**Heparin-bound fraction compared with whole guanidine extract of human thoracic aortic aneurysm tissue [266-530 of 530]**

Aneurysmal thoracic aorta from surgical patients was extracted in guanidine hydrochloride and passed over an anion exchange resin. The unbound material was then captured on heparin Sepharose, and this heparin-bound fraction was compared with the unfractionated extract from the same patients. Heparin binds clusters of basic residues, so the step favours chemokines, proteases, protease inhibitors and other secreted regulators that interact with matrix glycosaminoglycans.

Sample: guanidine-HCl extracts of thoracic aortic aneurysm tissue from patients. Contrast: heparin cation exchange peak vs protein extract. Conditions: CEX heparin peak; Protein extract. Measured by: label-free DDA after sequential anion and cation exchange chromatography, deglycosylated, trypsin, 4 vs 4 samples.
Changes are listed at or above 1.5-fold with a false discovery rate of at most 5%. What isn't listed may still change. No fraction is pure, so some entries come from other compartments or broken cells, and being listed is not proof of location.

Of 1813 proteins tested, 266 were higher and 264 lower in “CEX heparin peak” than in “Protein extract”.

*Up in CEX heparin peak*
- TACO1 [Q9BSH4] — 7.9-fold, 2/2 agree
- DNAJB4 [Q9UDY4] — 7.8-fold, 4/4 agree
- SF1 [Q15637] — 7.7-fold, 4/4 agree
- CNRIP1 [Q96F85] — 7.6-fold, 4/4 agree
- AHNAK2 [Q8IVF2] — 7.6-fold, 4/4 agree
- COL16A1 [Q07092] — 7.5-fold, 4/4 agree
- AIMP1 [Q12904] — 7.5-fold, 4/4 agree
- COL18A1 [P39060] — 7.5-fold, 4/4 agree
- C4BPA [P04003] — 7.5-fold, 4/4 agree
- CRIM1 [Q9NZV1] — 7.3-fold, 3/3 agree
- ERI3 [O43414] — 7.3-fold, 2/2 agree
- AZU1 [P20160] — 7.3-fold, 4/4 agree
- SNRPA [P09012] — 7.2-fold, 3/3 agree
- EGFR [P00533] — 7.2-fold, 2/2 agree
- YARS1 [P54577] — 7.2-fold, 4/4 agree
- AIDA [Q96BJ3] — 7-fold, 4/4 agree
- C8B [P07358] — 7-fold, 4/4 agree
- SNRPA1 [P09661] — 6.9-fold, 3/3 agree
- UBE2I [P63279] — 6.9-fold, 4/4 agree
- PPP1R14A [Q96A00] — 6.6-fold, 4/4 agree
- EPS8 [Q12929] — 6.6-fold, 4/4 agree
- HNRNPR [O43390] — 6.6-fold, 4/4 agree
- CISD1 [Q9NZ45] — 6.6-fold, 2/2 agree
- S100A13 [Q99584] — 6.5-fold, 3/3 agree
- TNFRSF11B [O00300] — 6.2-fold, 4/4 agree
- CAST [P20810] — 6.2-fold, 4/4 agree
- THBS1 [P07996] — 6.2-fold, 4/4 agree
- AHNAK [Q09666] — 6.1-fold, 4/4 agree
- GOLGA3 [Q08378] — 6.1-fold, 3/3 agree
- ARCN1 [P48444] — 5.7-fold, 4/4 agree
- C8A [P07357] — 5.6-fold, 4/4 agree
- TANC2 [Q9HCD6] — 5.6-fold, 2/2 agree
- GGH [Q92820] — 5.6-fold, 4/4 agree
- MPRIP [Q6WCQ1] — 5.6-fold, 4/4 agree
- VAPB [O95292] — 5.5-fold, 3/3 agree
- CELF2 [O95319] — 5.2-fold, 4/4 agree
- PF4/PF4V1 [P02776] — 5.2-fold, 3/3 agree
- MAP4 [P27816] — 5.2-fold, 4/4 agree
- TMPO [P42166] — 5.2-fold, 4/4 agree
- COL12A1 [Q99715] — 5.1-fold, 4/4 agree
- STXBP3 [O00186] — 5.1-fold, 3/3 agree
- RPL13A [P40429] — 5.1-fold, 3/3 agree
- H1-0 [P07305] — 5-fold, 3/3 agree
- C8G [P07360] — 5-fold, 4/4 agree
- EEA1 [Q15075] — 5-fold, 4/4 agree
- KCTD12 [Q96CX2] — 4.9-fold, 4/4 agree
- PCOLCE2 [Q9UKZ9] — 4.7-fold, 4/4 agree
- CMA1 [P23946] — 4.6-fold, 4/4 agree
- RAB23 [Q9ULC3] — 4.6-fold, 4/4 agree
- LMOD1 [P29536] — 4.5-fold, 4/4 agree
- CCL18 [P55774] — 4.5-fold, 4/4 agree
- MNDA [P41218] — 4.5-fold, 4/4 agree
- GFUS [Q13630] — 4.4-fold, 4/4 agree
- SERPINE2 [P07093] — 4.4-fold, 4/4 agree
- PPP1R12A [O14974] — 4.4-fold, 4/4 agree
- C11orf68 [Q9H3H3] — 4.3-fold, 4/4 agree
- GLIPR2 [Q9H4G4] — 4.2-fold, 4/4 agree
- CD163 [Q86VB7] — 4.2-fold, 4/4 agree
- COL14A1 [Q05707] — 4.2-fold, 4/4 agree
- SUMF2 [Q8NBJ7] — 4.2-fold, 4/4 agree
- COL1A1 [P02452] — 4.1-fold, 4/4 agree
- VAPA [Q9P0L0] — 4.1-fold, 4/4 agree
- IGFBP2 [P18065] — 4-fold, 4/4 agree
- ADAMTSL1 [Q8N6G6] — 4-fold, 4/4 agree
- CUL3 [Q13618] — 4-fold, 3/3 agree
- RPS20 [P60866] — 3.9-fold, 4/4 agree
- IGHV5-51 [A0A0C4DH38] — 3.9-fold, 4/4 agree
- CYCS [P99999] — 3.9-fold, 4/4 agree
- UACA [Q9BZF9] — 3.8-fold, 4/4 agree
- CNP [P09543] — 3.8-fold, 4/4 agree
- TLN2 [Q9Y4G6] — 3.8-fold, 4/4 agree
- RPS27L [Q71UM5] — 3.8-fold, 4/4 agree
- PAWR [Q96IZ0] — 3.7-fold, 4/4 agree
- C2 [P06681] — 3.7-fold, 4/4 agree
- HTRA1 [Q92743] — 3.7-fold, 4/4 agree
- NPNT [Q6UXI9] — 3.7-fold, 4/4 agree
- KARS1 [Q15046] — 3.7-fold, 4/4 agree
- EIF4H [Q15056] — 3.6-fold, 4/4 agree
- OSBPL9 [Q96SU4] — 3.5-fold, 4/4 agree
- PSMA7/PSMA8 [O14818] — 3.5-fold, 4/4 agree
- OLFML1 [Q6UWY5] — 3.4-fold, 4/4 agree
- DNAJB11 [Q9UBS4] — 3.4-fold, 4/4 agree
- IGHM [P01871] — 3.3-fold, 4/4 agree
- RTN3 [O95197] — 3.3-fold, 4/4 agree
- ERP29 [P30040] — 3.3-fold, 4/4 agree
- SCUBE3 [Q8IX30] — 3.2-fold, 4/4 agree
- MATN2 [O00339] — 3.2-fold, 4/4 agree
- PBXIP1 [Q96AQ6] — 3.2-fold, 4/4 agree
- TOR1AIP1 [Q5JTV8] — 3.2-fold, 4/4 agree
- ELAVL1 [Q15717] — 3.2-fold, 4/4 agree
- SUCLG1 [P53597] — 3.2-fold, 4/4 agree
- FN1 [P02751] — 3.2-fold, 4/4 agree
- PA2G4 [Q9UQ80] — 3.1-fold, 4/4 agree
- CALD1 [Q05682] — 3.1-fold, 4/4 agree
- HDAC1 [Q13547] — 3.1-fold, 3/3 agree
- RAB21 [Q9UL25] — 3-fold, 4/4 agree
- NARS1 [O43776] — 3-fold, 4/4 agree
- LYZ [P61626] — 3-fold, 4/4 agree
- RALY [Q9UKM9] — 3-fold, 4/4 agree
- GSR [P00390] — 3-fold, 4/4 agree
- LMNB2 [Q03252] — 2.9-fold, 4/4 agree
- RBMS1/RBMS3 [P29558] — 2.9-fold, 4/4 agree
- SMTN [P53814] — 2.9-fold, 4/4 agree
- HNRNPA2B1 [P22626] — 2.9-fold, 4/4 agree
- SERPINA4 [P29622] — 2.9-fold, 4/4 agree
- HNRNPC/HNRNPCL1/HNRNPCL3/… [P07910] — 2.8-fold, 4/4 agree
- CMPK1 [P30085] — 2.8-fold, 4/4 agree
- MAP2 [P11137] — 2.8-fold, 4/4 agree
- ENPP1 [P22413] — 2.8-fold, 4/4 agree
- VASP [P50552] — 2.8-fold, 4/4 agree
- EPN3 [Q9H201] — 2.8-fold, 4/4 agree
- CFB [P00751] — 2.7-fold, 4/4 agree
- REEP5 [Q00765] — 2.7-fold, 4/4 agree
- KIF5B [P33176] — 2.7-fold, 4/4 agree
- SPTBN1 [Q01082] — 2.6-fold, 4/4 agree
- IGHV3-7/IGHV3-48/IGHV3-11/… [P01780] — 2.5-fold, 4/4 agree
- OLFML3 [Q9NRN5] — 2.5-fold, 4/4 agree
- FKBP4 [Q02790] — 2.5-fold, 4/4 agree
- SERPINC1 [P01008] — 2.5-fold, 4/4 agree
- SEPTIN9 [Q9UHD8] — 2.5-fold, 4/4 agree
- STAB1 [Q9NY15] — 2.4-fold, 4/4 agree
- DAG1 [Q14118] — 2.4-fold, 4/4 agree
- MDH1 [P40925] — 2.3-fold, 4/4 agree
- NPTN [Q9Y639] — 2.3-fold, 4/4 agree
- CSRP1 [P21291] — 2.3-fold, 4/4 agree
- SOD3 [P08294] — 2.3-fold, 4/4 agree
- QSOX1 [O00391] — 2.2-fold, 4/4 agree
- PRELP [P51888] — 2.2-fold, 4/4 agree
- FGL2 [Q14314] — 2.1-fold, 4/4 agree
- ABI3BP [Q7Z7G0] — 2.1-fold, 4/4 agree
- CCT4 [P50991] — 2.1-fold, 4/4 agree
- EPRS1 [P07814] — 2.1-fold, 4/4 agree
- ITIH1 [P19827] — 2.1-fold, 4/4 agree
- FLNA [P21333] — 2.1-fold, 4/4 agree
- DMD [P11532] — 2.1-fold, 4/4 agree
- IGHG1 [P01857] — 2-fold, 4/4 agree
- TES [Q9UGI8] — 2-fold, 4/4 agree
- IGHG3 [P01860] — 2-fold, 4/4 agree
- TGFBI [Q15582] — 1.9-fold, 4/4 agree
- RTN4 [Q9NQC3] — 1.9-fold, 4/4 agree
- HNRNPM [P52272] — 1.9-fold, 4/4 agree
- ITGA1 [P56199] — 1.9-fold, 4/4 agree
- GSN [P06396] — 1.9-fold, 4/4 agree
- PGK1 [P00558] — 1.8-fold, 4/4 agree
- FLNB [O75369] — 1.8-fold, 4/4 agree
- CNN1 [P51911] — 1.7-fold, 4/4 agree
- MYLK [Q15746] — 1.7-fold, 4/4 agree

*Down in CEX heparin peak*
- CD44 [P16070] — 5.1-fold, 4/4 agree
- COL4A1 [P02462] — 5.1-fold, 4/4 agree
- SSR1 [P43307] — 5.1-fold, 4/4 agree
- F2 [P00734] — 5.1-fold, 4/4 agree
- RANBP1 [P43487] — 5-fold, 4/4 agree
- ALCAM [Q13740] — 5-fold, 4/4 agree
- S100A11 [P31949] — 5-fold, 4/4 agree
- CALR [P27797] — 5-fold, 4/4 agree
- MYL6 [P60660] — 5-fold, 4/4 agree
- RBP1 [P09455] — 4.9-fold, 4/4 agree
- GATD3 [P0DPI2] — 4.9-fold, 3/3 agree
- COL4A2 [P08572] — 4.8-fold, 4/4 agree
- NHLRC2 [Q8NBF2] — 4.8-fold, 4/4 agree
- DDAH1 [O94760] — 4.8-fold, 3/3 agree
- COL15A1 [P39059] — 4.8-fold, 4/4 agree
- IST1 [P53990] — 4.8-fold, 4/4 agree
- PEBP1 [P30086] — 4.7-fold, 4/4 agree
- CRKL [P46109] — 4.7-fold, 4/4 agree
- CNN3 [Q15417] — 4.6-fold, 4/4 agree
- PTGDS [P41222] — 4.5-fold, 4/4 agree
- GLO1 [Q04760] — 4.5-fold, 4/4 agree
- RPS21 [P63220] — 4.4-fold, 4/4 agree
- PPA1 [Q15181] — 4.4-fold, 4/4 agree
- CARHSP1 [Q9Y2V2] — 4.4-fold, 4/4 agree
- SDCBP [O00560] — 4.3-fold, 4/4 agree
- PSMD8 [P48556] — 4.3-fold, 3/3 agree
- FBN1 [P35555] — 4.3-fold, 4/4 agree
- SYPL1 [Q16563] — 4.3-fold, 3/3 agree
- HPX [P02790] — 4.2-fold, 4/4 agree
- CNN2 [Q99439] — 4.2-fold, 4/4 agree
- SYNPO [Q8N3V7] — 4.1-fold, 3/3 agree
- SNX2 [O60749] — 4-fold, 4/4 agree
- F9 [P00740] — 4-fold, 4/4 agree
- PPP1R21 [Q6ZMI0] — 4-fold, 4/4 agree
- DDAH2 [O95865] — 4-fold, 4/4 agree
- ZYX [Q15942] — 3.9-fold, 4/4 agree
- PPIA [P62937] — 3.9-fold, 4/4 agree
- PRDX3 [P30048] — 3.9-fold, 4/4 agree
- MYL3/MYL1 [P08590] — 3.9-fold, 4/4 agree
- SUSD2 [Q9UGT4] — 3.8-fold, 3/3 agree
- FHL3 [Q13643] — 3.7-fold, 4/4 agree
- VCP [P55072] — 3.7-fold, 4/4 agree
- FMOD [Q06828] — 3.7-fold, 4/4 agree
- PRKAR2A [P13861] — 3.6-fold, 4/4 agree
- SPTA1 [P02549] — 3.6-fold, 4/4 agree
- ETF1 [P62495] — 3.5-fold, 4/4 agree
- KPNB1 [Q14974] — 3.5-fold, 4/4 agree
- CTPS1 [P17812] — 3.5-fold, 4/4 agree
- PSMC1 [P62191] — 3.4-fold, 4/4 agree
- PCMT1 [P22061] — 3.4-fold, 4/4 agree
- TXN [P10599] — 3.4-fold, 4/4 agree
- PAFAH1B2 [P68402] — 3.4-fold, 4/4 agree
- TPI1 [P60174] — 3.3-fold, 4/4 agree
- RPSA/RPSA2 [P08865] — 3.3-fold, 4/4 agree
- BCAM [P50895] — 3.3-fold, 4/4 agree
- EMILIN1 [Q9Y6C2] — 3.3-fold, 4/4 agree
- SERPINA1 [P01009] — 3.3-fold, 4/4 agree
- SELENBP1 [Q13228] — 3.2-fold, 4/4 agree
- NME1 [P15531] — 3.2-fold, 4/4 agree
- ITGB5 [P18084] — 3.2-fold, 4/4 agree
- HINT1 [P49773] — 3.2-fold, 4/4 agree
- UBA1 [P22314] — 3.1-fold, 4/4 agree
- SCRN1 [Q12765] — 3.1-fold, 4/4 agree
- CA3 [P07451] — 3.1-fold, 4/4 agree
- SYNM [O15061] — 3.1-fold, 4/4 agree
- YWHAB [P31946] — 3-fold, 4/4 agree
- CAVIN3 [Q969G5] — 3-fold, 4/4 agree
- PRDX2 [P32119] — 3-fold, 4/4 agree
- CFL2 [Q9Y281] — 3-fold, 4/4 agree
- ANXA4 [P09525] — 3-fold, 4/4 agree
- HNRNPH2 [P55795] — 3-fold, 4/4 agree
- HSPG2 [P98160] — 3-fold, 4/4 agree
- HBA1 [P69905] — 2.9-fold, 4/4 agree
- ANXA5 [P08758] — 2.9-fold, 4/4 agree
- HNRNPH1 [P31943] — 2.8-fold, 4/4 agree
- LASP1 [Q14847] — 2.8-fold, 4/4 agree
- PRDX1 [Q06830] — 2.8-fold, 4/4 agree
- YWHAZ [P63104] — 2.8-fold, 4/4 agree
- SORBS3 [O60504] — 2.8-fold, 4/4 agree
- ECHS1 [P30084] — 2.7-fold, 4/4 agree
- YWHAQ [P27348] — 2.7-fold, 4/4 agree
- ARHGDIA [P52565] — 2.7-fold, 4/4 agree
- GSTP1 [P09211] — 2.7-fold, 4/4 agree
- S100A4 [P26447] — 2.7-fold, 4/4 agree
- HBB [P68871] — 2.6-fold, 4/4 agree
- LGALS1 [P09382] — 2.6-fold, 4/4 agree
- NDRG1 [Q92597] — 2.6-fold, 4/4 agree
- NPM1 [P06748] — 2.6-fold, 4/4 agree
- STAT3 [P40763] — 2.6-fold, 4/4 agree
- BGN [P21810] — 2.5-fold, 4/4 agree
- SERPING1 [P05155] — 2.5-fold, 4/4 agree
- LOXL1 [Q08397] — 2.5-fold, 4/4 agree
- MGP [P08493] — 2.5-fold, 4/4 agree
- HSPA9 [P38646] — 2.4-fold, 4/4 agree
- CZIB [Q9NWV4] — 2.4-fold, 4/4 agree
- PRDX6 [P30041] — 2.4-fold, 4/4 agree
- ARHGDIB [P52566] — 2.4-fold, 4/4 agree
- C6 [P13671] — 2.4-fold, 4/4 agree
- GPX3 [P22352] — 2.4-fold, 4/4 agree
- SPECC1 [Q5M775] — 2.4-fold, 4/4 agree
- SORBS1 [Q9BX66] — 2.3-fold, 4/4 agree
- ANXA1 [P04083] — 2.3-fold, 4/4 agree
- AK1 [P00568] — 2.3-fold, 4/4 agree
- CAT [P04040] — 2.2-fold, 4/4 agree
- SERPINA3 [P01011] — 2.2-fold, 4/4 agree
- USP5 [P45974] — 2.2-fold, 4/4 agree
- RNH1 [P13489] — 2.1-fold, 4/4 agree
- TINAGL1 [Q9GZM7] — 2.1-fold, 4/4 agree
- LPP [Q93052] — 2.1-fold, 4/4 agree
- CLIC1 [O00299] — 2-fold, 4/4 agree
- CLIC4 [Q9Y696] — 2-fold, 4/4 agree
- CCT8 [P50990] — 2-fold, 4/4 agree
- CA2 [P00918] — 1.9-fold, 4/4 agree
- C1S [P09871] — 1.9-fold, 4/4 agree
- LTBP1 [Q14766] — 1.9-fold, 4/4 agree
- FBLN1 [P23142] — 1.9-fold, 4/4 agree
- ACTN4 [O43707] — 1.8-fold, 4/4 agree
- PDLIM1 [O00151] — 1.7-fold, 4/4 agree